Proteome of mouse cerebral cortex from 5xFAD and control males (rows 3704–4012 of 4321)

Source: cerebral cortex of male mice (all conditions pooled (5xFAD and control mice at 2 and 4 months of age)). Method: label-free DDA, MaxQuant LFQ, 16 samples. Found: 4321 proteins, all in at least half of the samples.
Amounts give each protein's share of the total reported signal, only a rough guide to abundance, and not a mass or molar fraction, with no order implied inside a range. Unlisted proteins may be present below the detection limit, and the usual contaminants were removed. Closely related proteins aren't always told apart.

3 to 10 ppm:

• 2410002F23Rik
• 5730455P16Rik
• Aatk
• Abcb9
• Abcf3
• Abhd3
• Acot2
• Acp2
• Acsl5
• Adar
• Afg1l
• Aftph
• Ago1
• Aldh3b1
• Ankh
• Ankrd17
• Ankrd29
• Ano8
• Anp32e
• Anxa4
• Ark2n
• Arl2
• Armcx3
• Arpc1b
• As3mt
• Asic1
• Astn2
• Atrn
• Bcas2
• Becn1
• Bnip1
• Bnip3
• Bpnt2
• C1qtnf4
• Ca14
• Cast
• Cavin2
• Cbl
• Ccdc25
• Ccdc43
• Cdc16
• Cept1
• Chrm1
• Chrm4
• Clcn4
• Clpx
• Cntn3
• Cntn4
• Commd10
• Commd2
• Commd6
• Commd9
• Cstf3
• Cth
• Ctnnbl1
• Cwc15
• Cxadr
• Cyth1
• Daam2
• Ddx3y
• Dhx36
• Dnajc10
• Dnajc16
• Dner
• Dock10
• Dpm3
• Dyrk1a
• Ears2
• Edc3
• Efnb1
• Efnb2
• Efnb3
• Elfn1
• Elp4
• Emc3
• Enpp5
• Eps8
• Ergic3
• Ermp1
• Fads1
• Fads2
• Faf1
• Fam13c
• Fbxl20
• Fbxo3
• Fbxo6
• Ferry3
• Fgf1
• Fhip1b
• Fnta
• Fntb
• Fubp3
• Gba2
• Gemin5
• Ghitm
• Glb1
• Gnal
• Golph3
• Gpaa1
• Gpr162
• Grid1
• Grik2
• Grk6
• Gsg1l
• Gtf2f1
• Hapln2
• Hddc2
• Hexim1
• Hikeshi
• Hm13
• Hmbs
• Hscb
• Igf1r
• Igf2r
• Ilkap
• Insr
• IntS13
• Iqcb1
• Iqgap1
• Islr2
• Itgb2
• Itpk1
• Jakmip2
• Katnal1
• Kcmf1
• Kcnab1
• Kctd8
• Kdsr
• Kif3c
• Kyat1
• Lactb2
• Lama1
• Lama4
• Lamp5
• Larp6
• Lims1
• Lpcat4
• Lrrtm2
• Luc7l
• Magi3
• Mapk9
• Matk
• Mdga2
• Mertk
• Mgrn1
• Mib2
• Mpv17
• Mrpl10
• Mrpl11
• Mrpl14
• Mrpl15
• Mrpl16
• Mrpl4
• Mrpl41
• Mrpl46
• Mrpl58
• Mrpl9
• Mrps23
• Mrps28
• Mrps35
• Mrps9
• Mvb12b
• Naga
• Nanp
• Nck1
• Ncoa7
• Ndufaf7
• Nqo1
• Nsg1
• Nt5c3b
• Nub1
• Nucb2
• Nudcd1
• Nudt16l1
• Nup214
• Nup35
• Nup54
• Nup98
• Odr4
• Ogfrl1
• Ophn1
• Os9
• Osbpl3
• Osbpl9
• P2ry12
• Pde12
• Pde6d
• Pde8b
• Pdlim1
• Peak1
• Pelo
• Pgam2
• Pgm2
• Phospho1
• Pik3r1
• Pik3r2
• Pja2
• Plpp1
• Pls1
• Polr2e
• Porcn
• Ppip5k1
• Ppox
• Ppp1r16b
• Ppp1r3g
• Ppp1r8
• Ppp2r2c
• Pptc7
• Prkci
• Prkg2
• Prpf4
• Psmg1
• Ptpn4
• Ptprg
• Rab30
• Ranbp6
• Rapgef1
• Rars2
• Rbm17
• Rbm26
• Rfk
• Rgs12
• Rmc1
• Rnf126
• Rnf20
• Rnps1
• Romo1
• Rtn4ip1
• Rtn4rl2
• S100a16
• Sart1
• Scly
• Scn3b
• Scoc
• Scyl1
• Sdk2
• Sec14l1
• Sec61a1
• Sh3bp1
• Sipa1l3
• Slc12a9
• Slc15a2
• Slc24a4
• Slc39a12
• Slc43a2
• Slc9a7
• Smchd1
• Sncg
• Snf8
• Sntb2
• Snx17
• Sphk2
• Spon1
• Sra1
• Srp9
• Srrm1
• Srsf11
• Stk11
• Stk38l
• Stom
• Stx5
• Stx8
• Surf4
• Susd2
• Sv2c
• Swi5
• Tbc1d10a
• Tcf25
• Tecpr2
• Tenm1
• Tgoln1/Tgoln2
• Thyn1
• Tle5
• Tmem106b
• Tmem201
• Tmem43
• Tmem63b
• Tmt1a
• Tor1aip1
• Trim23
• Ttl
• Tub
• Txlna
• Uap1
• Ube2q1
• Ube2r2
• Ubl3
• Ublcp1
• Ubr3
• Uckl1
• Ufsp2
• Upf2
• Uprt
• Uros
• Usp10
• Usp11
• Usp30
• Vars2
• Vezt
• Wbp11
• Wdr18
• Xkr4
• Yes1
• Yif1b
• Yipf5
• Zc3h14
• Zc3h7b
• Zfpl1
• Znf365